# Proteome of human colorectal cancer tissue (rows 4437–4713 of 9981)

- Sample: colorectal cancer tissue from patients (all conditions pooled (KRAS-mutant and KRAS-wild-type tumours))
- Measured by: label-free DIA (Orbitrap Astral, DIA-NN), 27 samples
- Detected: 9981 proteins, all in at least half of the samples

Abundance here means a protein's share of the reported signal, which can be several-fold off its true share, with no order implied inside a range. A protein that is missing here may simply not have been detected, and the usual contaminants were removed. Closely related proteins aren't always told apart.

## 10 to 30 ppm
- AARSD1
- ABCA1
- ABCB10
- ABCB6
- ACTR5
- ADPRH
- AFAP1
- AGFG2
- AGTRAP
- AHCTF1
- AMT
- ANAPC7
- ANG
- ANKRD17
- ANKRD40
- ANKS1A
- ANO6
- APAF1
- APBB1IP
- ARHGEF17
- ASDURF
- ASPM
- ATP9A
- BABAM1
- BCAP29
- BIN2
- BIN3
- BLOC1S1
- BLOC1S3
- BPI
- BTD
- C12orf57
- C19orf25
- C1orf198
- CCL24
- CD177
- CD48
- CDC40
- CDC42BPA
- CDC42EP5
- CDC73
- CENPV
- CFAP97
- CHKB
- CHTF18
- CLCC1
- CLCN7
- CNOT2
- CNTRL
- COBLL1
- COL28A1
- COMMD2
- COX11
- CRBN
- CRELD1
- CTH
- CTR9
- CTTNBP2NL
- CUX1
- CWF19L1
- CYB5R2
- DCAF13
- DCAF7
- DDX59
- DENND4C
- DERPC
- DGUOK
- DHODH
- DNAH9
- DOCK11
- EGFR
- EGLN1
- EI24
- ELMOD2
- ELP4
- EML3
- ERGIC2
- EXOSC5
- EXOSC9
- FASTKD5
- FAU
- FBXL18
- FBXW5
- FMC1
- FMNL2
- FSTL1
- FYTTD1
- GATB
- GCHFR
- GDPD3
- GEMIN2
- GGACT
- GGPS1
- GNPAT
- GPC6
- GSTM4
- GTF2B
- GTF3C5
- HDAC6
- HEATR3
- HECTD1
- HIKESHI
- HIP1R
- HLA-DPB1
- HMGN5
- HNF4A
- HOPX
- IFT27
- IGHV2-5
- IGHV2-70
- IGHV3-13
- INSR
- INTS11
- INTS3
- IRAK4
- ITCH
- ITGAE
- ITGB3
- ITIH5
- JMJD4
- KCTD10
- KCTD14
- KHDRBS3
- LAS1L
- LDAH
- LIMD1
- LMF2
- LYRM7
- MAN1A2
- MARS2
- MCMBP
- MCRIP1
- METTL1
- MICALL1
- MICALL2
- MIER1
- MINDY1
- MMP12
- MORF4L2
- MRGBP
- MRGPRF
- MRPL48
- MRPS11
- MRPS9
- MT-ND4
- MTERF4
- MXRA7
- MYH15
- MZT2A
- NAA20
- NAA25
- NAAA
- NADSYN1
- NECAP1
- NEGR1
- NEK3
- NEMF
- NEO1
- NEURL1B
- NHERF2
- NQO2
- NUDCD3
- NUDT6
- NXN
- OARD1
- OMA1
- OPA3
- P3H3
- PAAF1
- PACS1
- PAF1
- PARD3
- PARD6B
- PARP10
- PARVG
- PCF11
- PDE6D
- PKN1
- PLCD1
- PLXDC2
- POGLUT1
- POLR1G
- PPFIBP1
- PPP2R5C
- PRRC2A
- Q6ZSR9, Uncharacterized protein FLJ45252
- QRSL1
- RABEP1
- RABGAP1L
- RANBP6
- RAPH1
- RBM42
- REEP3
- RENBP
- RETREG3
- RHOB
- RHPN2
- RING1
- RIOK3
- RIOX2
- RMC1
- RRP1B
- RRP8
- RTN4IP1
- SAAL1
- SATB2
- SELP
- SEMA4B
- SERPINA6
- SIMC1
- SIN3A
- SIRPA
- SLAIN2
- SLC25A15
- SLC30A9
- SLC38A10
- SMAD5
- SPAG1
- STK38L
- STX17
- STXBP5
- SUOX
- SUPV3L1
- SYNPO
- TBC1D4
- TDRD3
- THOC2
- THOC3
- TIMM21
- TIMMDC1
- TIMP2
- TLE3
- TMA16
- TMEM181
- TMLHE
- TMT1B
- TMUB1
- TOM1L1
- TPRN
- TRAF2
- TRAM1
- TRIM22
- TRIM36
- TRIP12
- TRRAP
- TSSC4
- TUBGCP3
- TUBGCP4
- TUFT1
- UACA
- UBAC1
- UBE2A
- UBFD1
- UBIAD1
- UBR5
- UCKL1
- UFSP2
- UNC119B
- UPF2
- UQCC1
- USP8
- UTP3
- UTP4
- VPS13D
- VPS26C
- VPS52
- WASHC3
- WDR13
- WDR75
- WTAP
- WWP2
- XRCC4
- XYLB
- YME1L1
- ZDHHC13
- ZFAND6
- ZNF428